**MICOS complex subunit Mic25 (Chchd6) in Rattus norvegicus**

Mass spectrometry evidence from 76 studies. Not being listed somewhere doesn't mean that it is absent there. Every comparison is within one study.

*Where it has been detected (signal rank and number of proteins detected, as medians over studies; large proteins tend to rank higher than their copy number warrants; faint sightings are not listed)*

  bone marrow mesenchymal stromal cells  #530 of 7300 (1 study)
  spermatocytes  #690 of 4300 (1 study)
  cerebral cortex  #660 of 3900 (1 study)
  spermatids  #720 of 4200 (1 study)
  visual cortex  #500 of 1900 (1 study)
  nucleus accumbens  #1000 of 5900 (2 studies, 870 to 1200)
  medial prefrontal cortex  #1000 of 4500 (1 study)
  neocortex  #920 of 3300 (1 study)
  kidney tubules  #1300 of 5900 (1 study)
  cerebellar white matter  #1200 of 4900 (1 study)
  cerebellum molecular layer  #1200 of 5100 (1 study)
  hippocampus  #1200 of 4200 (10 studies, middle half 960 to 1400)
  brain  #1000 of 3100 (8 studies, middle half 890 to 1200)
  lateral septum  #1100 of 3800 (1 study)
  ependymal cells  #660 of 1100 (1 study)
  spinal dorsal horn  #810 of 1700 (1 study)
  testis  #1100 of 3000 (4 studies, 710 to 1600)
  INS-1E cells  #2000 of 10000 (1 study)
  atrial cardiomyocytes  #1400 of 4400 (1 study)
  glomerulus  #1600 of 6200 (1 study)
  medial amygdala  #1400 of 4500 (1 study)
  NR8383 macrophages  #850 of 1300 (1 study)
  cortical neurons  #1400 of 3300 (2 studies, 1200 to 1500)
  spinal cord  #1800 of 5500 (4 studies, 960 to 2300)
  frontal cortex  #1800 of 5800 (2 studies, 1600 to 2100)
  kidney  #2100 of 6200 (4 studies, 1500 to 5100)
  Sertoli cells  #1800 of 4400 (1 study)
  cardiomyocytes  #1900 of 4700 (2 studies, 1400 to 2400)
  cultured neuronal cells  #2200 of 6300 (1 study)
  neurointermediate lobe of pituitary  #2400 of 7400 (2 studies, 2200 to 2600)
  heart ventricle  #1300 of 2100 (1 study)
  left ventricle  #2100 of 5400 (1 study)
  liver  #1700 of 3700 (7 studies, 1100 to 4200)
  INS-1 cells  #2100 of 5000 (1 study)
  left atrium  #2300 of 5600 (1 study)
  right atrium  #2400 of 5700 (1 study)
  INS-1 832/13 cells  #1800 of 3200 (1 study)
  heart left ventricle  #1800 of 3300 (3 studies, 1300 to 2000)
  RCS cells  #1900 of 3400 (1 study)
  heart  #2200 of 4400 (6 studies, 1400 to 2600)
  primitive heart tube  #2800 of 7100 (1 study)
  heart primordium  #2800 of 7200 (1 study)
  NR8383 cells  #2200 of 3700 (2 studies, 720 to 3600)
  R28 cells  #2300 of 4200 (1 study)
  trigeminal ganglion  #2600 of 4800 (1 study)
  right ventricle  #2800 of 5300 (1 study)
  lung  #3400 of 7600 (2 studies, 3300 to 3500)

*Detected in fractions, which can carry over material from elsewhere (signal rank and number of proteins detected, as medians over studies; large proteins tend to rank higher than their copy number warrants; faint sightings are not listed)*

  spermatids, manchette  #160 of 1700 (1 study)
  INS-1E cells, nucleus  #590 of 9300 (1 study)
  L6 myoblasts, membranes  #560 of 6200 (1 study)
  prefrontal cortex, synaptosomes  #500 of 1800 (1 study)
  hippocampus, synaptoneurosomes  #920 of 3800 (1 study)
  frontal cortex, synaptosomes  #1500 of 6700 (1 study)
  INS-1E cells, membranes  #2100 of 9300 (1 study)

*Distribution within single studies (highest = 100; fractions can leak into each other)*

  testis 100, kidney 35, skeletal muscle 14, lung 13
  fractions of INS-1E cells: nucleus 100, whole 13, membranes 11

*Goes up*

  high-dose disulfiram vs control diet — liver of adult male Sprague-Dawley rats fed a standard diet — 1.7x (n=8)

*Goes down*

  MCAO with 7 days reperfusion vs sham — right cerebral cortex of adult rats — 1.6x (n=4)

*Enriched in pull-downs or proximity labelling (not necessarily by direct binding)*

  UV crosslinking vs no UV, after pacSph labelling — streptavidin pull-downs of pacSph-labelled sphingolipid-protein complexes from Sgpl1-knockout rat Ins1E cells — 3x (n=4, technical repeats)

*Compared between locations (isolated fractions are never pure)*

  nucleus vs total lysate — Rattus norvegicus INS-1E cells — 7x higher (n=3)
  lung vs kidney — Rattus norvegicus — 2.8x lower (n=4)
  leg muscle vs kidney — Rattus norvegicus — 2.3x lower (n=4)
  testis vs liver, both fresh frozen — Rattus norvegicus — quantified only in testis frozen (n=4)
  testis vs kidney — Rattus norvegicus — 2.9x higher (n=4)